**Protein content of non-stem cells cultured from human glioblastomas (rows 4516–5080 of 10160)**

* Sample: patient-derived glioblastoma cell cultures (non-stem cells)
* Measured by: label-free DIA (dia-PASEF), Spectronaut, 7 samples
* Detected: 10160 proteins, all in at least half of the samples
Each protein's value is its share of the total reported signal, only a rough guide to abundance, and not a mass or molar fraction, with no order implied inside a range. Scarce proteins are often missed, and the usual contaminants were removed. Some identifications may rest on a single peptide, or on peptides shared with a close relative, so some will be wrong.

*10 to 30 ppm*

* AASS
* ABCB7
* ABCB8
* ABCD1
* ACAD8
* ACADS
* ACSS2
* ACSS3
* ACYP2
* ADAM17
* ADAT3
* ADCY6
* ADCY9
* ADPGK
* AFAP1
* AGFG2
* AGPAT3
* AKAP11
* AKR1C3
* ALDH1A1
* ALG11
* ALG9
* ALKBH6
* ALOX5
* ANAPC5
* ANKRD20A2P/ANKRD20A3P
* ANKRD45
* ANKZF1
* ANTXR1
* AP4B1
* AP5B1
* AP5S1
* APBA1
* APOD
* ARHGAP12
* ARHGAP21
* ARHGAP44
* ARK2N
* ARL4C
* ARL6IP4
* AS3MT
* ASAP2
* ASB6
* ASPN
* ATAD3B
* ATE1
* ATG101
* ATG12
* ATG13
* ATG14
* ATG16L1
* ATG4A
* ATP5IF1
* ATP7A
* ATPAF1
* B3GLCT
* BACE2
* BCAR3
* BIRC2
* BLOC1S4
* BLOC1S6
* BMS1
* BNIP2
* BOD1L1
* BPHL
* BRD4
* BRI3BP
* BRIX1
* BUD31
* C1GALT1
* C3orf33
* C7orf25
* CA2
* CAMLG
* CAMSAP1
* CASP4
* CCDC136
* CCDC149
* CDC34
* CDC42EP5
* CDK2AP1
* CDK7
* CEBPB
* CEBPZ
* CEND1
* CEP290
* CEP43
* CHAMP1
* CHI3L1
* CIAO2A
* CIC
* CKLF
* CLIC2
* CMC2
* CNOT2
* CNOT4
* CNOT7
* CNTRL
* COG2
* COL7A1
* COMMD7
* COQ9
* COX6A1
* CPA4
* CPSF3
* CRIP1
* CRNKL1
* CROCC
* CRTC2
* CSNK1A1
* CTF1
* CTR9
* CTSC
* CTTNBP2
* CTU2
* CWC27
* CXCL12
* CXorf38
* CYBA
* CYBC1
* DBR1
* DCAF7
* DCPS
* DDX31
* DDX49
* DDX50
* DDX54
* DENND2B
* DGAT1
* DHPS
* DIPK1A
* DIPK2A
* DIS3L2
* DMPK
* DMXL2
* DNAJC19
* DNAJC21
* DOCK10
* DOCK9
* DOLK
* DOP1B
* DPCD
* DPH5
* DTNA
* DUSP14
* DVL1
* DVL2
* EARS2
* ECSIT
* EEF1AKMT2
* EGLN1
* EIF1AD
* ELN
* ELOA
* ELP3
* EMC9
* EMP3
* ENTPD1
* EPHB2
* ERCC3
* ERCC6
* EXOC6
* EXT2
* FADS3
* FAM118B
* FAM168A
* FAR1
* FARP2
* FBLN1
* FBXL20
* FBXL4
* FCN3
* FCSK
* FGF1
* FGFR1
* FHL3
* FIBP
* FLRT2
* FLVCR1
* FN3KRP
* FNBP1
* FNBP4
* FNTB
* FOXK1
* FOXN3
* FPGT
* FREM2
* FTSJ1
* FUT11
* FXN
* GABPA
* GALC
* GAN
* GATC
* GBP4
* GCC2
* GDE1
* GET1
* GGA2
* GLMP
* GLYR1
* GPAT3
* GPHN
* GPN3
* GPR107
* GPT2
* GSKIP
* GSTZ1
* GTF3C2
* GTF3C3
* GTF3C4
* HDDC3
* HEATR1
* HEATR5B
* HIF1AN
* HIP1R
* HIPK4
* HLA-DPA1
* HMOX2
* HSF1
* HSPG2
* ICMT
* IDUA
* IFIT2
* IFT80
* IK
* IL16
* IL6ST
* INPP5B
* INTS3
* INTS5
* IQGAP2
* IQSEC1
* ISCA2
* ITGB4
* IVNS1ABP
* JAM2
* JAM3
* JMY
* KCMF1
* KCTD10
* KDELR1
* KDR
* KIAA1191
* KIAA1217
* KIDINS220
* KIF26B
* KIF3B
* KIRREL1
* KLHL22
* KNTC1
* KPTN
* KRI1
* KRT18
* KRT19
* KSR1
* LAMA5
* LAPTM4B
* LEO1
* LETM2
* LGALSL
* LIG1
* LPIN1
* LRP10
* LRRC15
* LRRC32
* LRRN4CL
* LSM14B
* LTV1
* LYPLA2
* MACO1
* MAD1L1
* MAD2L1
* MAD2L2
* MAEA
* MAOA
* MAPDA
* MAPKAPK2
* MBLAC1
* MBOAT2
* MED1
* MED17
* MED27
* MELK
* MFAP1
* MGMT
* MGP
* MICU1
* MIER1
* MIPEP
* MKRN2
* MOV10
* MOXD1
* MPP1
* MPV17
* MROH1
* MRPL47
* MRPL48
* MRPS14
* MRPS15
* MRPS17
* MRPS18A
* MRPS35
* MRPS6
* MSRA
* MT-ND1
* MTIF2
* MTMR1
* MTRES1
* MTRF1
* MTSS2
* MVK
* MXRA7
* MYH14
* NAA16
* NAA20
* NAPRT
* NAXD
* NCAM1
* NDUFC2
* NEB
* NEDD4L
* NFS1
* NFXL1
* NKIRAS1
* NKIRAS2
* NLE1
* NLRP7
* NOC2L
* NOP16
* NOTCH1
* NR3C1
* NRBF2
* NT5C3A
* NUP107
* OBSL1
* OGFOD1
* OPLAH
* ORMDL3
* OSBP2
* OSBPL2
* OXA1L
* P3H2
* PAM
* PANK2
* PARD3B
* PCBD2
* PDCD2
* PDCL
* PDGFRA
* PDLIM3
* PDPK1
* PDXP
* PEG10
* PEX13
* PFKFB2
* PHAX
* PHLDA2
* PHLDA3
* PI4KB
* PIP4K2B
* PJA2
* PLAUR
* PLEKHA1
* PLEKHA2
* PLEKHM2
* PLIN2
* PLPP1
* PLSCR4
* PLXDC2
* PNPO
* PODN
* POGZ
* POLD1
* POLR2I
* POMGNT2
* PPCDC
* PPIG
* PPP1R10
* PPP1R13L
* PPP4R2
* PRADC1
* PRCC
* PRKCI
* PRKG1
* PRRC2B
* PRSS12
* PRUNE2
* PSEN1
* PSMG3
* PTPRC
* PTPRJ
* PTPRS
* PUDP
* PUM3
* PUS7
* RAB27A
* RAB2B
* RAB3IL1
* RAB40C
* RAC2
* RALY
* RANBP10
* RAPGEF4
* RASSF8
* RBBP6
* RBCK1
* RBM12
* RBM22
* RBM4
* RBM5
* REEP4
* RFC1
* RFC3
* RFK
* RGP1
* RGS3
* RIC8B
* RIOK1
* RIOK3
* RMDN2
* RMND1
* RNF121
* RNF123
* RNF135
* RNF149
* RNF170
* RNF31
* RNFT2
* RPA2
* RPAP1
* RRP1
* RRP1B
* S100A8
* SAMD4B
* SANBR
* SASH1
* SAV1
* SBNO1
* SCAMP2
* SCD
* SCD5
* SCLY
* SCO2
* SCYL3
* SDAD1
* SDC4
* SDF2
* SDHAF2
* SELENON
* SELENOO
* SENP3
* SERINC5
* SERPINB2
* SGCE
* SGPP1
* SHISA4
* SHROOM3
* SIPA1
* SLC12A6
* SLC12A7
* SLC15A3
* SLC26A2
* SLC38A10
* SLC39A6
* SLC5A6
* SMAD5
* SMAP2
* SMARCA1
* SMARCB1
* SMARCE1
* SNIP1
* SNRPA
* SNX19
* SNX25
* SNX31
* SP100
* SPAG7
* SPG11
* SPG7
* SPHK2
* SPPL2B
* SRA1
* SREK1
* SRGAP1
* STAG2
* STAMBP
* STAU2
* STK11IP
* STK4
* SVIP
* SYNJ2BP
* TAF6
* TAOK3
* TBC1D2
* TBC1D20
* TBPL1
* TCAF2
* TCEAL3
* TDRD7
* TECPR2
* TERF2IP
* TFAM
* TGFB1
* THYN1
* TIMM17B
* TIMM22
* TIMM8B
* TIMP3
* TM7SF3
* TMEM101
* TMEM129
* TMEM147
* TMEM175
* TMEM184C
* TMEM38B
* TMEM63B
* TNFRSF21
* TOMM5
* TOPORS
* TPST1
* TRAF6
* TRIM33
* TRIM38
* TRIM4
* TRMT1L
* TRPM4
* TRUB1
* TSC1
* TSR2
* TTC39A
* TTC39B
* TTC5
* TTYH3
* TUBGCP4
* UBE2A
* UBQLN4
* UBTD2
* UHRF2
* URB1
* USP13
* UST
* VAV2
* VLDLR
* VMA12
* VOPP1
* VPS13A
* VPS8
* WAPL
* WASHC2C
* WDFY3
* WDR12
* WDR48
* WWP1
* XIAP
* XPNPEP3
* XYLT1
* ZBTB8OS
* ZC3H11A
* ZC3H4
* ZDHHC13
* ZFAND1
* ZNHIT6
* ZSCAN23
* ZYG11B